## ZK1307.1 (Uncharacterized protein ZK1307.1), Caenorhabditis elegans

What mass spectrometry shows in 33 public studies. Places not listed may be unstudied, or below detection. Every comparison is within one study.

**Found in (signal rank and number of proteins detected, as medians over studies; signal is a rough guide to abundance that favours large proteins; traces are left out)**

- larva [#480 of 3300 (1 study)]
- whole animal [#570 of 4300 (5 studies, 110 to 1400)]
- dauer larva [#500 of 3100 (1 study)]
- whole body [#640 of 4900 (10 studies, middle half 540 to 790)]
- young adult [#720 of 5200 (2 studies, 350 to 1100)]
- L4 larva [#680 of 3800 (2 studies, 660 to 700)]
- whole organism [#810 of 4100 (6 studies, 570 to 1200)]
- gravid adult [#850 of 3400 (1 study)]
- adult worm [#670 of 2100 (1 study)]
- gonad [#910 of 2500 (1 study)]
- intestine [#960 of 2100 (1 study)]
- whole worm [#960 of 1400 (1 study)]

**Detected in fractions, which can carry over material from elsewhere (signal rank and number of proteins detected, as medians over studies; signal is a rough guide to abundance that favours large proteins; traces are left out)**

- whole-animal lysate, insoluble fraction [#520 of 2700 (1 study)]
- L4 larva, mitochondria [#1100 of 5900 (1 study)]
- whole-animal lysate, soluble fraction [#1000 of 4000 (1 study)]
- whole animal, insoluble fraction [#1000 of 3900 (1 study)]

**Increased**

- daf-2(e1370) vs wild type, both at day 15 of adulthood, in whole adult C. elegans worms: 1.8x (n=4)

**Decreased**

- adult day 10 vs adult day 1, in single whole adult Caenorhabditis elegans worms: 1.9x (n=10)
- adult day 10 vs adult day 5, in single whole adult Caenorhabditis elegans worms: 1.9x (n=10)
- day 6 vs day 0, wild type, in insoluble protein aggregates from Caenorhabditis elegans: 1.5x (n=3)
- added Sip1 vs no added chaperone, in soluble fraction of lysate from non-synchronized hsp-17 deletion Caenorhabditis elegans heated at 37 °C: 1.6x (n=4)
- day 5 vs day 1 of adulthood, wild type, in whole adult C. elegans worms: 1.8x (n=4)
- day 15 vs day 1 of adulthood, wild type, in whole adult C. elegans worms: 3.7x (n=4)
- ncl-1 RNAi vs control RNAi at adult day 6, in whole adult Caenorhabditis elegans worms fed E. coli HT115: 1.6x (n=5)
- ncl-1 RNAi vs control RNAi at adult day 12, in whole adult Caenorhabditis elegans worms fed E. coli HT115: 1.5x (n=5)
- 200 µg/mL silica nanoparticles vs water mock control, in whole 4-day-old adult Caenorhabditis elegans EG1285 unc-47p::GFP GABAergic reporter worms: 1.5x (n=6)
- cisplatin (300 ug/ml, 6 h) vs untreated, in sek-1 mutants, in 1-day-old adult Caenorhabditis elegans sek-1 mutant worms: 1.4x (n=4)

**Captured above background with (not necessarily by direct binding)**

- anti-Lys48-linked polyubiquitin IP vs anti-FLAG control IP, in immunoprecipitates from wild-type Caenorhabditis elegans at day 5 of adulthood: quantified only in K48 polyUb IP (n=3)
- MSTR-1::TurboID pull-down vs wild-type N2 (no TurboID), in streptavidin pull-downs from L4-stage Caenorhabditis elegans worms grown on OP50 with biotin at 25 C: quantified only in MSTR-1 TurboID (n=3)
- TurboID::NPP-14 pull-down vs TurboID::PIE-1 3'UTR control, in TurboID proximity-labelling pull-downs from adult Caenorhabditis elegans: 2.4x (n=3)

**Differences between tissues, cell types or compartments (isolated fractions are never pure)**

- gonad vs intestine, tissue pooled from five worms, in Caenorhabditis elegans: 1.6x lower (n=4)